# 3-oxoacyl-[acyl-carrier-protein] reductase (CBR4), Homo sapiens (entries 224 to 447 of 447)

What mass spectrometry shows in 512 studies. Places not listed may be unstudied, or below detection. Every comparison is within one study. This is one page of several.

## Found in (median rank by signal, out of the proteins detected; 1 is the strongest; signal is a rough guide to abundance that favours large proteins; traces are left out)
* astrocytes (Homo sapiens with Human immunodeficiency virus 1 with Severe acute respiratory syndrome coronavirus 2) — #3500 of 5600 (1 study)
* K562 cells — #4100 of 7700 (9 studies, middle half 3700 to 4300)
* astrocytes — #3500 of 5600 (1 study)
* telencephalic organoids — #3600 of 5900 (1 study)
* leukemic stem/progenitor cells — #4200 of 7800 (1 study)
* HAP1 cells — #4000 of 7100 (7 studies, 1300 to 4900)
* pancreatic tumor — #4300 of 8200 (2 studies, 4100 to 4500)
* peripheral blood leukemia cells — #3600 of 5700 (2 studies, 3400 to 3800)
* NIH:OVCAR-3 cells — #3400 of 4900 (1 study)
* T47D cells — #3700 of 5900 (3 studies, 3000 to 4100)
* neural stem cells — #4400 of 8400 (2 studies, 4300 to 4600)
* SK-BR-3 cells — #3600 of 5600 (1 study)
* A549-ACE2 cells (Homo sapiens with Severe acute respiratory syndrome coronavirus 2) — #3900 of 6300 (1 study)
* A549-ACE2 cells — #3900 of 6300 (1 study)
* pericytes — #3900 of 6500 (1 study)
* astrocytes (Homo sapiens with Severe acute respiratory syndrome coronavirus 2) — #3600 of 5600 (1 study)
* pancreatic stroma — #3600 of 5300 (1 study)
* hESC-derived organoids — #4100 of 7200 (1 study)
* TT cells — #4500 of 8100 (1 study)
* 293T cells — #4300 of 7600 (1 study)
* HEK293T cells — #4500 of 8100 (6 studies, 3600 to 6200)
* Jurkat cells — #4300 of 7500 (7 studies, 1600 to 5800)
* pancreatic cancer cells — #3800 of 5900 (2 studies, 2700 to 5000)
* HEK293 cells — #4400 of 7700 (17 studies, middle half 3900 to 4900)
* CD8+ CAR-T cells — #4000 of 6400 (1 study)
* SUM159PT cells — #4300 of 7200 (1 study)
* 293T cells (Homo sapiens with Severe acute respiratory syndrome coronavirus 2) — #4400 of 7600 (1 study)
* cerebral organoids — #4400 of 7500 (3 studies, 1400 to 4600)
* KM12L4a cells — #3800 of 5600 (1 study)
* AsPC-1 cells — #4200 of 6700 (1 study)
* HT-29 cells — #4900 of 9400 (2 studies, 4200 to 5600)
* EBC-1 cells — #4300 of 7100 (1 study)
* HPAC cells — #4000 of 6100 (1 study)
* SU.86.86 cells — #4500 of 7900 (1 study)
* A549 cells (Homo sapiens with Influenza A virus) — #4800 of 8800 (2 studies, 4700 to 4900)
* SNU-C5 cells (Homo sapiens with Escherichia coli) — #4900 of 9100 (1 study)
* iPSC-derived midbrain progenitor cells — #4200 of 6700 (1 study)
* Hep3B2.1-7 cells — #4200 of 6600 (1 study)
* cervical squamous cell carcinoma cells — #4100 of 6300 (1 study)
* iPSC-derived neurons — #4200 of 6800 (4 studies, 1300 to 5200)
* THP-1 macrophages (Homo sapiens with Vaccinia virus) — #4500 of 7200 (1 study)
* cancer cell lines — #4500 of 7300 (1 study)
* lymphoma cell lines — #5000 of 9100 (1 study)
* SNU-C5 cells — #4700 of 8000 (1 study)
* OVCAR-3 cells — #4900 of 8700 (2 studies, 4300 to 5500)
* pericytes (Homo sapiens with Severe acute respiratory syndrome coronavirus 2) — #4300 of 6500 (1 study)
* T-ALL cells — #4600 of 7500 (1 study)
* Ewing sarcoma cells — #4600 of 7300 (1 study)
* GSC456 glioblastoma stem cells — #4500 of 7000 (1 study)
* pericytes (Homo sapiens with Human immunodeficiency virus 1 with Severe acute respiratory syndrome coronavirus 2) — #4300 of 6500 (1 study)
* SK-MEL-28 cells — #5600 of 11000 (1 study)
* PEO1 cells — #4200 of 6300 (1 study)
* tumor — #4200 of 6200 (1 study)
* A375 cells — #4400 of 6800 (2 studies, 3400 to 5500)
* MDA-MB-468 cells — #4400 of 6700 (3 studies, 3800 to 4600)
* embryonic stem cells — #4600 of 7200 (3 studies, 4300 to 4600)
* A549 cells — #4700 of 7400 (15 studies, middle half 4200 to 5000)
* THP-1 macrophages — #4600 of 7100 (1 study)
* RD cells — #4800 of 7700 (2 studies, 3000 to 6600)
* DLD-1 cells — #5300 of 9300 (2 studies)
* induced pluripotent stem cells — #5100 of 8700 (4 studies, 4900 to 6300)
* Huh7 cells (Homo sapiens with Severe acute respiratory syndrome coronavirus 2) — #4800 of 7600 (1 study)
* lung endothelial cells — #5100 of 8500 (1 study)
* urothelial cells — #4800 of 7500 (1 study)
* urothelial cells (Homo sapiens with BK polyomavirus) — #4800 of 7500 (1 study)
* iPSC-derived cardiac cells — #4600 of 6800 (1 study)
* cardiac endothelial cells — #5100 of 8400 (1 study)
* A2780 cells — #4800 of 7300 (1 study)
* HUVEC — #5200 of 8500 (1 study)
* DAOY cells — #4700 of 7000 (1 study)
* endothelial colony forming cells — #5200 of 8300 (1 study)
* gastric cancer cell lines — #4900 of 7500 (1 study)
* kidney endothelial cells — #5200 of 8500 (1 study)
* SW620 cells — #5100 of 7900 (1 study)
* lentoid bodies — #5400 of 8700 (1 study)
* aortic endothelial cells — #5400 of 8600 (1 study)
* U-87 MG cells — #5000 of 7400 (1 study)
* cultured cancer cells — #5300 of 8300 (1 study)
* NCI-H2030 cells — #5200 of 7900 (1 study)
* iPSC-derived retinal pigment epithelium — #5200 of 7600 (1 study)
* SW480 cells — #5500 of 8500 (3 studies)
* liver endothelial cells — #5500 of 8400 (1 study)
* valve interstitial cells — #5300 of 7600 (1 study)
* ARPE-19 cells — #5500 of 8300 (1 study)
* MAST109 cells — #5800 of 8700 (1 study)
* embryoid bodies — #6100 of 9500 (1 study)
* SEM cells — #5600 of 8100 (1 study)
* brain endothelial cells — #5800 of 8500 (1 study)
* trophectoderm-like cells — #5900 of 8600 (1 study)
* KCNR cells — #6100 of 8700 (1 study)
* kidney tubular epithelial cells — #6400 of 9200 (1 study)

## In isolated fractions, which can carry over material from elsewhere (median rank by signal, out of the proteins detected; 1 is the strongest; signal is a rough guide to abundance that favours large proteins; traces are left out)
* liver, mitochondria — #66 of 520 (1 study)
* HEK293T cells, mitochondria — #550 of 2800 (1 study)
* liver, low-speed pellet — #630 of 3600 (1 study)
* SH-SY5Y cells, mitochondria — #690 of 3000 (1 study)
* HEK293 cells, mitochondria — #940 of 4500 (2 studies, 380 to 1500)
* angular gyrus, sarkosyl-insoluble fraction — #2000 of 7500 (1 study)

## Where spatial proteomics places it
* mitochondrion — U2OS cells, NCI-H1975 cells, Flp-In 293 cells, liver, HEK293 cells, iNeurons, iPSC-CMs, A549 cells

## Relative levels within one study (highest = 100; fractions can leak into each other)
* prostate cancer cell lines 100, autonomic ganglia cancer cell lines 31, large intestine cancer cell lines 31, esophagus cancer cell lines 30, down to thyroid cancer cells 10
* HCC1937 cells 100, LCC2 cells 81, MCF7 cells 72, SK-BR-3 cells 71, down to BT-549 cells 32
* T47D cells 100, HCC1419 cells 78, CAL-51 cells 69, SUM149PT cells 63, down to MDA-MB-157 cells 39
* HCC1937 cells 100, SUM185PE cells 76, MDA-MB-453 cells 73, HCC2157 cells 58, down to BT-549 cells 32
* hepatocytes 100, Kupffer cells 13, liver sinusoidal endothelial cells 1
* MOLT-14 cells 100, LC4-1 cells 94, MOLT-13 cells 92, RPMI-8402 cells 91, down to SUP-B15 cells 25
* KYSE-270 cells 100, TT cells 58, SU.86.86 cells 51, COR-L24 cells 10
* HepG2 cells 100, Hep3B cells 99, HLF cells 68, Huh7 cells 59, down to HLE cells 22
* K562 cells 100, Jurkat cells 76, MCF7 cells 72, NCI-H2030 cells 42, down to LPS141 cells 13
* HepG2 cells 100, Hep3B cells 99, HLF cells 67, Huh7 cells 58, down to HLE cells 22

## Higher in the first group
* human 22Rv1 prostate cancer cells vs human RWPE-1 benign prostate epithelial cells | 22Rv1 prostate cancer cells vs benign RWPE-1 cells, both in MEM | 1.8× (n=3)
* human bone marrow-derived mesenchymal stromal cells expanded in culture | adipogenic differentiation (14 days) vs undifferentiated | quantified only in Adipocytes (n=5)
* 10-week cortical organoids differentiated from human induced pluripotent stem cells vs human induced pluripotent stem cells (UCLiOO017-A-1 line) | cortical organoids (BrainPhys medium) vs undifferentiated iPSCs | 2.5× (n=3)
* cultured human cells (FamB set) | Torin vs DMSO | 1.4× (n=4)
* human neural stem cells differentiated in culture for 14 days vs human neural stem cells in culture | 14 days of differentiation (PBS) vs undifferentiated | 1.7× (n=3)
* human neocortex-derived neuroepithelial stem cell cultures | 30 days of differentiation vs undifferentiated stem cells | 40× (n=3)
* human neocortex-derived neuroepithelial stem cell cultures | 60 days of differentiation vs undifferentiated stem cells | 70× (n=3)
* human neocortex-derived neuroepithelial stem cell cultures | 90 days of differentiation vs undifferentiated stem cells | 75× (n=3)
* human neocortex-derived neuroepithelial stem cell cultures | 120 days of differentiation vs undifferentiated stem cells | 12× (n=2)
* embryoid bodies differentiated from human H9 embryonic stem cells vs human H9 embryonic stem cells | embryoid body differentiation vs undifferentiated stem cells | 1.4× (n=3)
* embryoid bodies differentiated from human HS980 embryonic stem cells vs human HS980 embryonic stem cells | embryoid body differentiation vs undifferentiated stem cells | 1.5× (n=3)
* FACS-sorted erythroid cells from in vitro differentiation of human CD34+ hematopoietic stem and progenitor cells | polychromatophilic stage vs late basophilic stage | 1.8× (n=4)
* patient-derived GNS166 glioma stem cells cultured as adherent neural stem cell cultures | 5 µM FRB44 vs untreated | 1.7× (n=4)
* human Flp-In T-REx HEK293 cells inducibly expressing V5-FLAG-tagged GCase or empty vector | E326K GCase overexpression vs empty vector | 2.1× (n=2)
* human HL-60 acute myeloid leukemia cells | venetoclax-azacitidine resistant subline vs parental | quantified only in resistant (n=4)
* H9 human embryonic stem cells differentiating into induced neurons by NGN2 induction | day 1 vs day 0 of neuronal differentiation | 1.3× (n=2)
* H9 human embryonic stem cells differentiating into induced neurons by NGN2 induction | day 2 vs day 0 of neuronal differentiation | 2.1× (n=2)
* H9 human embryonic stem cells differentiating into induced neurons by NGN2 induction | day 4 vs day 0 of neuronal differentiation | 4.2× (n=2)
* H9 human embryonic stem cells differentiating into induced neurons by NGN2 induction | day 6 vs day 0 of neuronal differentiation | 3.7× (n=2); this study has 3 more such comparisons
* human H9 embryonic stem cell-derived induced neurons at day 20 of differentiation | ATG12 knockout vs wild type | 1.4× (n=4)
* human iPSC-derived cells carrying doxycycline-inducible NGN2, cultured feeder-free | day 7 of neuronal induction vs undifferentiated iPSCs | 2.1× (n=3)
* human iPSC-derived cells carrying doxycycline-inducible NGN2, cultured feeder-free | day 14 of neuronal induction vs undifferentiated iPSCs | 2.2× (n=3)
* human induced pluripotent stem cells 201B7 vs human dermal fibroblasts HDF1388 in culture | iPSC 201B7 vs parental dermal fibroblasts | 2.1× (n=3)
* human iPSC-derived cardiomyocytes | day 60 vs day 5 of maturation, wild type | 40× (n=3)
* human iPSC-derived cardiomyocytes | day 60 vs day 5 of maturation, cTnC D65A mutant | 9.2× (n=3)
* human induced pluripotent stem cells differentiated into keratinocytes in culture | day 17 of differentiation vs day 0 | 3.2× (n=5)
* human KOLF2.1J iPSCs differentiated into neurons in culture | day 3 of neuronal differentiation vs undifferentiated iPSCs | 3.7× (n=5)
* human KOLF2.1J iPSCs differentiated into neurons in culture | day 7 of neuronal differentiation vs undifferentiated iPSCs | 3.9× (n=5)
* human KOLF2.1J iPSCs differentiated into neurons in culture | day 10 of neuronal differentiation vs undifferentiated iPSCs | 3.3× (n=5)
* human KOLF2.1J iPSCs differentiated into neurons in culture | day 14 of neuronal differentiation vs undifferentiated iPSCs | 3.4× (n=5)
* human KOLF2.1J iPSCs differentiated into neurons in culture | day 21 of neuronal differentiation vs undifferentiated iPSCs | 2.2× (n=5)
* human Ff-I01 iPSCs differentiated into hepatocyte-like cells in 2D culture | day 11 of differentiation vs day 0 iPSCs | 1.3× (n=3)
* human Ff-I01 iPSCs differentiated into hepatocyte-like cells in 2D culture | day 13 of differentiation vs day 0 iPSCs | 1.6× (n=3)
* human Ff-I01 iPSCs differentiated into hepatocyte-like cells in 2D culture | day 17 of differentiation vs day 0 iPSCs | 3.1× (n=2)
* human Ff-I01 iPSCs differentiated into hepatocyte-like cells in 2D culture | day 21 of differentiation vs day 0 iPSCs | 2.7× (n=3)
* human LNCaP prostate cancer cells grown as 3D organoids in matrix | apalutamide-resistant vs parental | 2.3× (n=4)
* human LNCaP prostate cancer cells vs human RWPE-1 benign prostate epithelial cells | LNCaP prostate cancer cells vs benign RWPE-1 cells, both in MEM | 4.8× (n=3)
* human MDA-MB-231 breast cancer cells | palbociclib (7 days) vs DMSO, in serum-containing medium | 1.4× (n=2)
* human MDA-MB-231 breast cancer cells | palbociclib (7 days) vs DMSO, serum-free medium for the last 24 h | 1.3× (n=3)
* human MDA-MB-231 triple-negative breast cancer cells | radioresistant vs parental (radiosensitive) | 5.1× (n=3)
* human MM.1S multiple myeloma cells | E14 (1 µM, 18 h) vs DMSO | 2.1× (n=4)
* human OCI-Ly8 diffuse large B cell lymphoma cells | DOT1L inhibitor plus EZH2 inhibitor vs DMSO | 1.5× (n=4)
* human OMM2.5 uveal melanoma cells expressing Cas9 with a doxycycline-inducible CDS2 sgRNA | doxycycline-induced CDS2 knockout vs DMSO vehicle | 1.4× (n=3)
* human PANC-1 pancreatic cancer cells | RMC-7977 (168 h) vs DMSO | 2× (n=3)
* pancreatic cells differentiated in vitro from human embryonic stem cell line HUES8 | day 59 duct-like organoids vs day 13 pancreatic progenitors | 3.1× (n=3)
* human PaTu-8902 pancreatic cancer cells | 5 uM brequinar (7 days) vs DMSO | 1.5× (n=3)
* human PC-3 prostate cancer cells | long-term zinc treatment vs untreated | quantified only in PC-3 zinc (n=3)
* human ReNcell neural stem cells differentiated into neurons | day 8 vs day 0 of neuronal induction, 2D culture | 1.5× (n=2)
* human ReNcell neural stem cells differentiated into neurons | day 18 vs day 0 of neuronal induction, 2D culture | 1.8× (n=2)
* human ReNcell neural stem cells differentiated into neurons | day 8 vs day 0 of neuronal induction, 3D culture | 1.5× (n=2)
* human ReNcell neural stem cells differentiated into neurons | day 18 vs day 0 of neuronal induction, 3D culture | 1.5× (n=2)
* human SH-SY5Y neuroblastoma cells | differentiated vs undifferentiated, wild type | quantified only in Diff WT (n=3)
* human SH-SY5Y neuroblastoma cells | retinoic acid in 10% FBS for 6 days vs undifferentiated | 2.2× (n=3)
* human SH-SY5Y neuroblastoma cells | retinoic acid then retinoic acid plus TPA in 10% FBS for 6 days vs undifferentiated | 1.9× (n=3)
* human SH-SY5Y neuroblastoma cells | retinoic acid in 3% FBS for 6 days vs undifferentiated | 2.2× (n=3)
* human SH-SY5Y neuroblastoma cells | retinoic acid then retinoic acid plus TPA in 3% FBS for 6 days vs undifferentiated | 2.2× (n=3)
* human SH-SY5Y neuroblastoma cells | differentiation for 10 days vs undifferentiated, wild type | 1.7× (n=3)
* vastus lateralis skeletal muscle of adult women | long-term endurance training vs untrained, in women | 1.4× (n=8)
* skin tape strips from adults with moderate-to-severe atopic dermatitis, abrocitinib arm | abrocitinib 4 weeks vs before treatment, lesional skin | 2× (n=11)
* trophoblast organoids derived from human trophoblast stem cells | BAP1 overexpression vs control | 1.9× (n=3)
* tissue-engineered human veins | reconditioning with whole blood vs decellularized | 2.4× (n=15)
* human WaGa Merkel cell carcinoma cells | TA shRNA knockdown vs no knockdown, both with doxycycline for 9 days | 1.7× (n=3)

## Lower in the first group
* human acute myeloid leukaemia cells | TGS1 knockdown vs control shRNA | 1.6× (n=3)
* human ASC/TERT1 adipose-derived mesenchymal stem cells carrying an empty vector | osteogenic induction for 14 days vs growth medium (day 0), mock control cells | 1.9× (n=3)
* primary B cells isolated from human peripheral blood and cultured | EBV infection (2 days) vs uninfected | 1.6× (n=3)
* primary B cells isolated from human peripheral blood and cultured | EBV infection (4 days) vs uninfected | 1.8× (n=3)
* primary B cells isolated from human peripheral blood and cultured | EBV infection (7 days) vs uninfected | 1.6× (n=3)
* primary B cells isolated from human peripheral blood and cultured | EBV infection (14 days) vs uninfected | 1.6× (n=3)
* primary B cells isolated from human peripheral blood and cultured | EBV infection (28 days) vs uninfected | 1.7× (n=3)
* engineered cardiac microtissues from human embryonic stem cell-derived cardiomyocytes and fibroblasts | hESC-macrophage engraftment vs no macrophages, day 3 | 1.6× (n=7)
* primary chronic lymphocytic leukemia B cells from peripheral blood of patients, cultured ex vivo | 96 h after BCR stimulation vs before stimulation | 1.8× (n=6)
* colorectal carcinoma tissue vs colorectal adenoma tissue | colorectal cancer vs adenoma | 1.6× (n=30)
* cultured human cells | FBL knockdown vs scrambled control, 96 h | 1.3× (n=3)
* microdissected parenchymal regions of pancreas from pancreatic ductal adenocarcinoma patients | neoplastic parenchyma vs histologically healthy acinar parenchyma | 2.5× (n=9)
* laser-microdissected epithelial cells from human fallopian tube lesions and high-grade serous carcinoma | invasive carcinoma vs FOXJ1-negative epithelium | 2.1× (n=6)
* human HCT116 colorectal cancer cells | BRG1 knockout after 8 months vs early time point | 1.4× (n=2)
* human FreeStyle 293-F (HEK293) suspension cells | AAV5 triple transfection (72 h) vs mock transfection | 3.1× (n=3)
* mitochondria isolated from human HEK293 cells | GTPBP8 knockout vs wild type | 2.7× (n=3)
* human HEK293 cells | COX6B1 knockout vs wild type | 1.6× (n=3)
* 3D spheroids of primary human hepatocytes | two weeks vs one week in culture, untreated | 1.6× (n=3)
* human HT-1080 fibrosarcoma cells | elesclomol with CuCl2 vs vehicle (DMSO) | 1.3× (n=3)
* human HT-29 colorectal adenocarcinoma cells | 25 µM mitragynine (24 h) vs DMSO vehicle | quantified only in vehicle control (n=5)
* human HT-29 colorectal adenocarcinoma cells | 50 µM mitragynine (24 h) vs DMSO vehicle | 1.7× (n=5)
* laser-microdissected inner epidermis (excluding stratum corneum) of human skin biopsies | lesional psoriasis skin vs healthy control skin | 1.7× (n=8)
* adjacent non-tumour kidney tissue from patients with chromophobe renal cell carcinoma | chromophobe renal cell carcinoma tumour vs adjacent healthy kidney tissue | 2× (n=10)
* kidney organoids differentiated from human induced pluripotent stem cells | day 34 vs day 22 of differentiation | 1.7× (n=3)
* liver tissue from patients with hepatocellular carcinoma | hepatocellular carcinoma tumor vs adjacent non-tumor tissue | 4.3× (n=124)
* liver tissue of hepatocellular carcinoma patients | hepatocellular carcinoma tumor vs matched adjacent non-tumor tissue | 3.9× (n=8)
* formalin-fixed paraffin-embedded liver tissue from patients with hepatocellular carcinoma | lymphocyte-rich hepatocellular carcinoma vs adjacent normal tissue | 1.8× (n=13)
* immune cell-depleted cell pellets (tumor, hepatocyte and stromal cells) from liver tissue of patients with hepatocellular carcinoma | hepatocellular carcinoma tumor vs adjacent non-tumorous liver | 1.8× (n=29)
* RIPA-soluble protein fraction of human liver tissue | severe alcohol-related hepatitis vs healthy liver | 2× (n=11)
* RIPA-soluble protein fraction of human liver tissue | alcohol-related cirrhosis vs healthy liver | 1.7× (n=11)
* laser-microdissected cells from FFPE lymph node tissue of a patient with composite lymphoma | classical Hodgkin lymphoma cells vs germinal centre B cells | quantified only in Germinal centre (n=4, technical repeats)
* human MCF7 breast cancer cells | long-term estrogen-deprived (LTED) vs parental, both serum-starved and unstimulated | 1.7× (n=3)
* human MCF7 breast cancer cells | long-term estrogen-deprived (LTED) cells in their own estrogen-free medium vs parental cells in normal medium | 1.6× (n=3)
* human MCF7 breast cancer cells | long-term estrogen deprivation vs parental regular medium | 1.5× (n=3)
* formalin-fixed paraffin-embedded pancreas tissue from people | pancreatic ductal adenocarcinoma vs normal | 1.8× (n=9)
* human pancreatic ductal adenocarcinoma cells | JWJ-01-306 (5 days) vs DMSO | 1.5× (n=3)
* human pancreatic ductal adenocarcinoma cells | sotorasib plus JWJ-01-306 vs sotorasib alone (5 days) | 1.7× (n=3)
* human PC3 prostate cancer cells vs human RWPE-1 benign prostate epithelial cells | PC3 prostate cancer cells vs benign RWPE-1 cells, both in MEM | 2.2× (n=3)
* laser-microdissected cells from formalin-fixed prostate tissue of a patient with signet ring cell carcinoma | signet ring carcinoma cells vs non-cancerous epithelial cells | 2.8× (n=3)
* human PSN1 pancreatic cancer cells | JNJ-64619178 plus indisulam (96 h) vs DMSO | 1.7× (n=8)
* human induced pluripotent stem cell-derived retinal pigment epithelium monolayers | 48 h after enzymatic dissociation vs undissociated monolayer | 1.7× (n=3)
* human U251 glioblastoma cells under continuous temozolomide treatment | temozolomide for 6 days vs untreated | quantified only in Day 0 (n=5)
* human VCaP prostate cancer cells after 2 days in hormone-deprived medium | 1 nM R1881 for 28 h vs DMSO | 1.6× (n=3)

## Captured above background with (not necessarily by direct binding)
* streptavidin pull-downs of biotinylated proteins from mitochondria of human HEK293 Flp-In T-REx cells expressing BirA* fusions | GTPBP8 S124A-BirA* vs mitochondrial targeting sequence-BirA* control | quantified only in S124A BioID (n=3)
* anti-FLAG pull-downs from human Huh7 cells | ATG7(2) pull-down vs empty vector pull-down | quantified only in ATG7(2) bait (n=3)

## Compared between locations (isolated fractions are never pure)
* Homo sapiens CD4+ T cells | membrane/organelle fraction vs cytosol, resting cells | 3.4× higher (n=3)
* Homo sapiens HEK293F cells | nuclear fraction vs cytoplasmic fraction | 2.6× lower (n=4)
* Homo sapiens | HepG2 cells vs PH5CH hepatocytes | 2.5× higher (n=3)
* Homo sapiens | liver sinusoidal endothelial cells vs hepatocytes | 590× lower (n=3)
* Homo sapiens | hSYN1::dTomato+ neurons vs SOX2::EGFP+ progenitors at day 40 | 1.6× lower (n=3)
* Homo sapiens | hSYN1::dTomato+ neurons vs SOX2::EGFP+ progenitors at day 60 | 1.4× lower (n=3)
* Homo sapiens | hSYN1::dTomato+ neurons vs SOX2::EGFP+ progenitors at day 90 | 1.4× lower (n=3)
* Homo sapiens | ductal organoids vs exocrine tissue | 7.8× lower (n=2)

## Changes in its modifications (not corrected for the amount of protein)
* K190 acetylation (Q8N4T8): human JJN3 multiple myeloma cells | KANSL2 knockout vs wild type | 1.9× lower (n=4)